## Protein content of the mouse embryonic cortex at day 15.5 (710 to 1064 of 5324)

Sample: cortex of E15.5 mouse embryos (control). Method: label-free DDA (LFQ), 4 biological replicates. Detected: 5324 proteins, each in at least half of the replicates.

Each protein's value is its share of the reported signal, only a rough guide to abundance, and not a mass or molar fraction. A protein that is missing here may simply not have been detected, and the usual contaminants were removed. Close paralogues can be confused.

gene,name,abundance (%)
Efnb2,Ephrin-B2,0.026
Pak2,Serine/threonine-protein kinase PAK 2,0.026
Eif5b,Eukaryotic translation initiation factor 5B,0.026
Ints7,Integrator complex subunit 7,0.026
Actr1b,Beta-centractin,0.026
Ybx1,Y-box-binding protein 1,0.026
Dynll2,"Dynein light chain 2, cytoplasmic",0.026
Add2,Beta-adducin,0.026
Dazap1,DAZ-associated protein 1,0.026
Papss1,Bifunctional 3'-phosphoadenosine 5'-phosphosulfate synthase 1,0.026
Nampt,Nicotinamide phosphoribosyltransferase,0.026
Etfb,Electron transfer flavoprotein subunit beta,0.026
Igf2bp1,Insulin-like growth factor 2 mRNA-binding protein 1,0.026
Slc25a4,ADP/ATP translocase 1,0.026
H2ac20/Hist2h2aa1,Histone H2A type 2-C,0.026
Actr2,Actin-related protein 2,0.026
Grcc10,Protein C10,0.026
Cdc37,Hsp90 co-chaperone Cdc37,0.026
Mars1,"Methionine--tRNA ligase, cytoplasmic",0.025
Ubqln1,Ubiquilin-1,0.025
Ndufa8,NADH dehydrogenase [ubiquinone] 1 alpha subcomplex subunit 8,0.025
Sart1,U4/U6.U5 tri-snRNP-associated protein 1,0.025
Rpl38,Large ribosomal subunit protein eL38,0.025
Clic1,Chloride intracellular channel protein 1,0.025
Rpl36a,Large ribosomal subunit protein eL42,0.025
Snrpa1,U2 small nuclear ribonucleoprotein A',0.025
Picalm,Phosphatidylinositol-binding clathrin assembly protein,0.025
Add1,Alpha-adducin,0.025
Hadha,"Trifunctional enzyme subunit alpha, mitochondrial",0.025
Tmx1,Thioredoxin-related transmembrane protein 1,0.025
Mtch2,Mitochondrial carrier homolog 2,0.025
Eprs1,Bifunctional glutamate/proline--tRNA ligase,0.025
Hadh,"Hydroxyacyl-coenzyme A dehydrogenase, mitochondrial",0.025
Pfdn2,Prefoldin subunit 2,0.025
Uqcrb,Cytochrome b-c1 complex subunit 7,0.025
Lrpprc,"Leucine-rich PPR motif-containing protein, mitochondrial",0.025
Naca,Nascent polypeptide-associated complex subunit alpha,0.025
Sfxn3,Sideroflexin-3,0.025
Ubxn6,UBX domain-containing protein 6,0.025
Emd,Emerin,0.025
Sms,Spermine synthase,0.025
Rtn3,Reticulon-3,0.025
Nup93,Nuclear pore complex protein Nup93,0.025
Erp44,Endoplasmic reticulum resident protein 44,0.025
Dnm1l,Dynamin-1-like protein,0.024
Btf3,Transcription factor BTF3,0.024
Hbb-bh1,Hemoglobin subunit beta-H1,0.024
Snrnp70,U1 small nuclear ribonucleoprotein 70 kDa,0.024
Acat3,Acetyl-Coenzyme A acetyltransferase 3,0.024
Gart,Trifunctional purine biosynthetic protein adenosine-3,0.024
Cyb5a,Cytochrome b5,0.024
Eef1a2,Elongation factor 1-alpha 2,0.024
Copb1,Coatomer subunit beta,0.024
Ndufa10,"NADH dehydrogenase [ubiquinone] 1 alpha subcomplex subunit 10, mitochondrial",0.024
Uqcr10,Cytochrome b-c1 complex subunit 9,0.024
Dync1li2,Cytoplasmic dynein 1 light intermediate chain 2,0.024
Wdr1,WD repeat-containing protein 1,0.024
Ilf2,Interleukin enhancer-binding factor 2,0.024
Sf3b1,Splicing factor 3B subunit 1,0.024
Psmd8,26S proteasome non-ATPase regulatory subunit 8,0.024
Prdx3,"Thioredoxin-dependent peroxide reductase, mitochondrial",0.024
Hypk,Huntingtin-interacting protein K,0.024
Septin2,Septin-2,0.024
Timm13,Mitochondrial import inner membrane translocase subunit Tim13,0.024
Dcps,m7GpppX diphosphatase,0.024
Ppme1,Protein phosphatase methylesterase 1,0.024
Prmt1,Protein arginine N-methyltransferase 1,0.024
Smap,Small acidic protein,0.024
Dynlt1,Dynein light chain Tctex-type 1,0.024
Gm20431,Predicted gene 20431,0.024
Clta,Clathrin light chain A,0.024
Ewsr1,RNA-binding protein EWS,0.024
Lbr,Delta(14)-sterol reductase LBR,0.024
Ciapin1,Anamorsin,0.023
Mcm6,DNA replication licensing factor MCM6,0.023
Prpf19,Pre-mRNA-processing factor 19,0.023
Atp2a2,Sarcoplasmic/endoplasmic reticulum calcium ATPase 2,0.023
Nr2f1,COUP transcription factor 1,0.023
Actn4,Alpha-actinin-4,0.023
Dctn1,Dynactin subunit 1,0.023
Srsf5,Serine/arginine-rich splicing factor 5,0.023
Gpm6b,Neuronal membrane glycoprotein M6-b,0.023
Srsf11,Serine and arginine-rich splicing factor 11,0.023
Ppp1r21,Protein phosphatase 1 regulatory subunit 21,0.023
Ppp1r14b,Protein phosphatase 1 regulatory subunit 14B,0.023
Ppp3r1,Calcineurin subunit B type 1,0.023
Hdhd2,Haloacid dehalogenase-like hydrolase domain-containing protein 2,0.023
Pgrmc1,Membrane-associated progesterone receptor component 1,0.023
Usp7,Ubiquitin carboxyl-terminal hydrolase 7,0.023
Senp3,Sentrin-specific protease 3,0.023
Smarcc2,SWI/SNF complex subunit SMARCC2,0.023
Eif2s2,Eukaryotic translation initiation factor 2 subunit 2,0.023
Armc6,Armadillo repeat-containing protein 6,0.023
Trmt112,Multifunctional methyltransferase subunit TRM112-like protein,0.023
Copz1,Coatomer subunit zeta-1,0.023
Lrrc47,Leucine-rich repeat-containing protein 47,0.023
Bcl11a,BCL11 transcription factor A,0.023
Mt3,Metallothionein-3,0.023
Adsl,Adenylosuccinate lyase,0.023
Ppp2r2a,Serine/threonine-protein phosphatase 2A 55 kDa regulatory subunit B alpha isoform,0.023
Nsun2,RNA cytosine C(5)-methyltransferase NSUN2,0.023
Rab7a,Ras-related protein Rab-7a,0.023
Psme2,Proteasome activator complex subunit 2,0.023
Srp54,Signal recognition particle subunit SRP54,0.023
Mcm4,DNA replication licensing factor MCM4,0.023
Enoph1,Enolase-phosphatase E1,0.023
Rnf114,E3 ubiquitin-protein ligase RNF114,0.023
Nudt11/Nudt10,Diphosphoinositol polyphosphate phosphohydrolase 3-beta,0.023
Prkar2a,cAMP-dependent protein kinase type II-alpha regulatory subunit,0.022
Tars1,"Threonine--tRNA ligase 1, cytoplasmic",0.022
Jpt2,Jupiter microtubule associated homolog 2,0.022
Dbnl,Drebrin-like protein,0.022
Bsg,Basigin,0.022
Gtf2f2,General transcription factor IIF subunit 2,0.022
Ctsd,Cathepsin D,0.022
Elavl4,ELAV-like protein 4,0.022
Pspc1,Paraspeckle component 1,0.022
Eif5,Eukaryotic translation initiation factor 5,0.022
Tcea1,Transcription elongation factor A protein 1,0.022
Calu,Calumenin,0.022
Ftl1,Ferritin light chain 1,0.022
Vat1,Synaptic vesicle membrane protein VAT-1 homolog,0.022
Acaa1a/Acaa1b,"3-ketoacyl-CoA thiolase A, peroxisomal",0.022
Psmd13,26S proteasome non-ATPase regulatory subunit 13,0.022
Prkcsh,Glucosidase 2 subunit beta,0.022
Dars1,"Aspartate--tRNA ligase, cytoplasmic",0.022
Ogdh,2-oxoglutarate dehydrogenase complex component E1,0.022
Usp10,Ubiquitin carboxyl-terminal hydrolase 10,0.022
Tnpo1,Transportin-1,0.022
Ndufb10,NADH dehydrogenase [ubiquinone] 1 beta subcomplex subunit 10,0.022
Glud1,"Glutamate dehydrogenase 1, mitochondrial",0.022
Sfxn1,Sideroflexin-1,0.022
Pdcd5,Programmed cell death protein 5,0.022
Pfdn4,Prefoldin subunit 4,0.022
Rab2a,Ras-related protein Rab-2A,0.022
Prdm16,Histone-lysine N-methyltransferase PRDM16,0.022
Arcn1,Coatomer subunit delta,0.022
Farsb,Phenylalanine--tRNA ligase beta subunit,0.022
Eny2,Transcription and mRNA export factor ENY2,0.022
Nup88,Nuclear pore complex protein Nup88,0.022
Nfix,Nuclear factor 1 X-type,0.022
Ckap4,Cytoskeleton-associated protein 4,0.022
Ttll12,Tubulin--tyrosine ligase-like protein 12,0.022
L1cam,Neural cell adhesion molecule L1,0.022
Pfdn1,Prefoldin subunit 1,0.022
Tia1,Cytotoxic granule associated RNA binding protein TIA1,0.022
Sf3b2,Splicing factor 3B subunit 2,0.022
Hmgcs1,"Hydroxymethylglutaryl-CoA synthase, cytoplasmic",0.022
Eif4ebp2,Eukaryotic translation initiation factor 4E-binding protein 2,0.022
Galk1,Galactokinase,0.022
Strap,Serine-threonine kinase receptor-associated protein,0.022
Snrpe,Small nuclear ribonucleoprotein E,0.022
Dlgap4,Disks large-associated protein 4,0.021
Ogt,UDP-N-acetylglucosamine--peptide N-acetylglucosaminyltransferase 110 kDa subunit,0.021
Naxd,ATP-dependent (S)-NAD(P)H-hydrate dehydratase,0.021
Gmfb,Glia maturation factor beta,0.021
Oat,"Ornithine aminotransferase, mitochondrial",0.021
Tfg,TFG protein,0.021
Rpa2,Replication protein A 32 kDa subunit,0.021
Ppp1cc,Serine/threonine-protein phosphatase PP1-gamma catalytic subunit,0.021
Vta1,Vacuolar protein sorting-associated protein VTA1 homolog,0.021
Sugt1,Protein SGT1 homolog,0.021
Ndufv1,"NADH dehydrogenase [ubiquinone] flavoprotein 1, mitochondrial",0.021
Ncan,Neurocan core protein,0.021
Shmt2,"Serine hydroxymethyltransferase, mitochondrial",0.021
Msra,Mitochondrial peptide methionine sulfoxide reductase,0.021
Nans,N-acetylneuraminate-9-phosphate synthase,0.021
Bola2,BolA-like protein 2,0.021
Ap2b1,AP-2 complex subunit beta,0.021
Ddx21,Nucleolar RNA helicase 2,0.021
Urod,Uroporphyrinogen decarboxylase,0.021
Rab6a,Ras-related protein Rab-6A,0.021
Ilf3,Interleukin enhancer-binding factor 3,0.021
Ctnnd1,Catenin delta-1,0.021
Erh,Enhancer of rudimentary homolog,0.021
Map1lc3a,Microtubule-associated protein 1 light chain 3 alpha,0.021
Uqcrh,"Cytochrome b-c1 complex subunit 6, mitochondrial",0.021
Psme3,Proteasome activator complex subunit 3,0.02
Crkl,Crk-like protein,0.02
Rprd1b,Regulation of nuclear pre-mRNA domain-containing protein 1B,0.02
Abce1,ATP-binding cassette sub-family E member 1,0.02
Tbr1,T-box brain protein 1,0.02
Mllt11,Protein AF1q,0.02
Ube2k,Ubiquitin-conjugating enzyme E2 K,0.02
Ppih,Peptidyl-prolyl cis-trans isomerase H,0.02
Banf1,Barrier-to-autointegration factor,0.02
Atp1a3,Sodium/potassium-transporting ATPase subunit alpha-3,0.02
Ktn1,Kinectin,0.02
Cox7c,"Cytochrome c oxidase subunit 7C, mitochondrial",0.02
Ubqln2,Ubiquilin-2,0.02
Kif5b,Kinesin-1 heavy chain,0.02
Isoc1,Isochorismatase domain-containing protein 1,0.02
Ddx39a,ATP-dependent RNA helicase DDX39A,0.02
Cpsf7,Cleavage and polyadenylation specificity factor subunit 7,0.02
Cep170,Centrosomal protein of 170 kDa,0.02
Adprh,ADP-ribosylhydrolase ARH1,0.02
Hmgn5,High mobility group nucleosome-binding domain-containing protein 5,0.02
Nrbp1,Nuclear receptor-binding protein,0.02
Tcerg1,Transcription elongation regulator 1,0.02
Txndc17,Thioredoxin domain-containing protein 17,0.02
Prpf8,Pre-mRNA-processing-splicing factor 8,0.02
Hnrnpul1,Heterogeneous nuclear ribonucleoprotein U-like protein 1,0.02
Septin3,Neuronal-specific septin-3,0.02
Pitrm1,"Presequence protease, mitochondrial",0.02
Myg1,MYG1 exonuclease,0.02
Cops4,COP9 signalosome complex subunit 4,0.02
Srp68,Signal recognition particle subunit SRP68,0.02
Ipo7,Importin-7,0.02
Impa1,Inositol monophosphatase 1,0.02
Nedd4,E3 ubiquitin-protein ligase NEDD4,0.02
Lasp1,LIM and SH3 domain protein 1,0.02
Mapk1,Mitogen-activated protein kinase 1,0.02
Aldh2,"Aldehyde dehydrogenase, mitochondrial",0.02
Pygb,"Glycogen phosphorylase, brain form",0.02
Snx3,Sorting nexin-3,0.02
Arpc5,Actin-related protein 2/3 complex subunit 5,0.02
Exosc2,Exosome complex component RRP4,0.02
Gnai3,Guanine nucleotide-binding protein G(i) subunit alpha-3,0.02
Arpc1a,Actin-related protein 2/3 complex subunit 1A,0.02
Fam98b,Protein FAM98B,0.019
Psmb3,Proteasome subunit beta type-3,0.019
Cops8,COP9 signalosome complex subunit 8,0.019
Gtpbp1,GTP-binding protein 1,0.019
Impdh2,Inosine-5'-monophosphate dehydrogenase 2,0.019
Etf1,Eukaryotic peptide chain release factor subunit 1,0.019
Atp5f1e,"ATP synthase F(1) complex subunit epsilon, mitochondrial",0.019
Ppp3ca,Protein phosphatase 3 catalytic subunit alpha,0.019
Chordc1,Cysteine and histidine-rich domain-containing protein 1,0.019
Sf3a1,Splicing factor 3A subunit 1,0.019
Ctnna1,Catenin alpha-1,0.019
Dek,Protein DEK,0.019
Erp29,Endoplasmic reticulum resident protein 29,0.019
Immt,MICOS complex subunit Mic60,0.019
Aimp1,Aminoacyl tRNA synthase complex-interacting multifunctional protein 1,0.019
Sestd1,SEC14 domain and spectrin repeat-containing protein 1,0.019
Ubap2l,Ubiquitin-associated protein 2-like,0.019
Snu13,NHP2-like protein 1,0.019
Dhx15,ATP-dependent RNA helicase DHX15,0.019
Carhsp1,Calcium-regulated heat stable protein 1,0.019
Kpna1,Importin subunit alpha-5,0.019
Mtatp8,ATP synthase F(0) complex subunit 8,0.019
Rab3a,Ras-related protein Rab-3A,0.019
Lonp1,"Lon protease homolog, mitochondrial",0.019
Usp4,Ubiquitin carboxyl-terminal hydrolase 4,0.019
Akr1a1,Aldo-keto reductase family 1 member A1,0.019
Kif21a,Kinesin-like protein KIF21A,0.019
Pabpn1,Polyadenylate-binding protein 2,0.019
Sdhb,"Succinate dehydrogenase [ubiquinone] iron-sulfur subunit, mitochondrial",0.019
Eef1e1,Eukaryotic translation elongation factor 1 epsilon-1,0.019
Oga,Protein O-GlcNAcase,0.019
Ddx19a,ATP-dependent RNA helicase DDX19A,0.019
Gpd1l,Glycerol-3-phosphate dehydrogenase 1-like protein,0.019
Fto,Alpha-ketoglutarate-dependent dioxygenase FTO,0.019
Cndp2,Cytosolic non-specific dipeptidase,0.019
Rbm14,RNA-binding protein 14,0.019
Hnrnpr,Heterogeneous nuclear ribonucleoprotein Q,0.019
Grsf1,G-rich sequence factor 1,0.019
Vdac3,Non-selective voltage-gated ion channel VDAC3,0.019
Cdk1,Cyclin-dependent kinase 1,0.019
Uck2,Uridine-cytidine kinase 2,0.019
Snrnp200,U5 small nuclear ribonucleoprotein 200 kDa helicase,0.019
Ranbp2,E3 SUMO-protein ligase RanBP2,0.019
Eif4g1,Eukaryotic translation initiation factor 4 gamma 1,0.019
Ube2m,NEDD8-conjugating enzyme Ubc12,0.018
Ndufb5,"NADH dehydrogenase [ubiquinone] 1 beta subcomplex subunit 5, mitochondrial",0.018
Acp1,Low molecular weight phosphotyrosine protein phosphatase,0.018
Naxe,NAD(P)H-hydrate epimerase,0.018
Trim2,Tripartite motif-containing protein 2,0.018
Eftud2,116 kDa U5 small nuclear ribonucleoprotein component,0.018
Ccar1,Cell division cycle and apoptosis regulator protein 1,0.018
Heatr5b,HEAT repeat-containing protein 5B,0.018
Brox,BRO1 domain-containing protein BROX,0.018
Alcam,CD166 antigen,0.018
Epm2aip1,EPM2A-interacting protein 1,0.018
Arpc3,Actin-related protein 2/3 complex subunit 3,0.018
Sumo1,Small ubiquitin-related modifier 1,0.018
Rcn2,Reticulocalbin-2,0.018
Mthfd1,"C-1-tetrahydrofolate synthase, cytoplasmic",0.018
Gap43,Neuromodulin,0.018
Vps29,Vacuolar protein sorting-associated protein 29,0.018
Sec22b,Vesicle-trafficking protein SEC22b,0.018
Pex19,Peroxisomal biogenesis factor 19,0.018
Ppm1g,Protein phosphatase 1G,0.018
Slc3a2,Amino acid transporter heavy chain SLC3A2,0.018
Cttnbp2nl,CTTNBP2 N-terminal-like protein,0.018
Sf3a3,Splicing factor 3A subunit 3,0.018
Hnrnpdl,Heterogeneous nuclear ribonucleoprotein D-like,0.018
Map4k4,Mitogen-activated protein kinase kinase kinase kinase 4,0.018
Snrpn/Snrpb,Small nuclear ribonucleoprotein-associated protein N,0.018
Gpx1,Glutathione peroxidase 1,0.018
Lrpap1,Alpha-2-macroglobulin receptor-associated protein,0.018
Srrt,Serrate RNA effector molecule homolog,0.018
Rnf2,E3 ubiquitin-protein ligase RING2,0.018
Hsd17b12,Very-long-chain 3-oxoacyl-CoA reductase,0.018
Cnpy2,Protein canopy homolog 2,0.018
Atp5mg,"ATP synthase F(0) complex subunit g, mitochondrial",0.018
Vapb,Vesicle-associated membrane protein-associated protein B,0.018
Zc3h4,Zinc finger CCCH domain-containing protein 4,0.018
Dhrs1,Dehydrogenase/reductase SDR family member 1,0.018
Trnt1,"CCA tRNA nucleotidyltransferase 1, mitochondrial",0.018
Rnmt,mRNA cap guanine-N(7) methyltransferase,0.018
Mat2a,S-adenosylmethionine synthase isoform type-2,0.018
Mtap,S-methyl-5'-thioadenosine phosphorylase,0.018
Rufy3,Protein RUFY3,0.018
Pycr3,Pyrroline-5-carboxylate reductase 3,0.018
Txndc12,Thioredoxin domain-containing protein 12,0.018
Raver1,Ribonucleoprotein PTB-binding 1,0.018
Clasp1,CLIP-associating protein 1,0.018
Ctbp2,C-terminal-binding protein 2,0.018
Atat1,Alpha-tubulin N-acetyltransferase 1,0.018
Ecpas,Proteasome adapter and scaffold protein ECM29,0.018
Ubxn7,UBX domain-containing protein 7,0.018
Ndufs4,"NADH dehydrogenase [ubiquinone] iron-sulfur protein 4, mitochondrial",0.018
Mycbpap,MYCBP-associated protein,0.018
Nmt1,Glycylpeptide N-tetradecanoyltransferase 1,0.017
Prkra,Interferon-inducible double-stranded RNA-dependent protein kinase activator A,0.017
Eif4a3,Eukaryotic initiation factor 4A-III,0.017
Spag7,Sperm-associated antigen 7,0.017
Cd47,Leukocyte surface antigen CD47,0.017
Vcl,Vinculin,0.017
Kpna2,Importin subunit alpha-1,0.017
Armc10,Armadillo repeat-containing protein 10,0.017
Acot7,Cytosolic acyl coenzyme A thioester hydrolase,0.017
Nop2,28S rRNA (cytosine-C(5))-methyltransferase,0.017
Kif21b,Kinesin-like protein KIF21B,0.017
Ndufa13,NADH dehydrogenase [ubiquinone] 1 alpha subcomplex subunit 13,0.017
Ruvbl2,RuvB-like 2,0.017
Prcc,Papillary Renal Cell carcinoma (Translocation-associated),0.017
Cops7b,COP9 signalosome complex subunit 7b,0.017
Aifm1,"Apoptosis-inducing factor 1, mitochondrial",0.017
Pfdn5,Prefoldin subunit 5,0.017
Eif3m,Eukaryotic translation initiation factor 3 subunit M,0.017
Hmox2,Heme oxygenase 2,0.017
Elp3,Elongator complex protein 3,0.017
Tomm70,Mitochondrial import receptor subunit TOM70,0.017
Ap2m1,AP-2 complex subunit mu,0.017
Magoh/Magohb,Protein mago nashi homolog,0.017
Lin7c,Protein lin-7 homolog C,0.017
Tial1,Nucleolysin TIAR,0.017
Acot1,Acyl-coenzyme A thioesterase 1,0.017
Ilkap,Integrin-linked kinase-associated serine/threonine phosphatase 2C,0.017
Prpsap2,Phosphoribosyl pyrophosphate synthase-associated protein 2,0.017
Klc1,Kinesin light chain,0.017
Rbm12,RNA-binding protein 12,0.017
Bag6,Large proline-rich protein BAG6,0.017
Srgap2,SLIT-ROBO Rho GTPase-activating protein 2,0.017
Crocc,Rootletin,0.017
Fam50a,Protein FAM50A,0.017
Cfdp1,Craniofacial development protein 1,0.017
Ndufv2,"NADH dehydrogenase [ubiquinone] flavoprotein 2, mitochondrial",0.017
Hadhb,"Trifunctional enzyme subunit beta, mitochondrial",0.017
Mta2,Metastasis-associated protein MTA2,0.016
Tpp2,Tripeptidyl-peptidase 2,0.016
Myo5a,Unconventional myosin-Va,0.016
Phpt1,14 kDa phosphohistidine phosphatase,0.016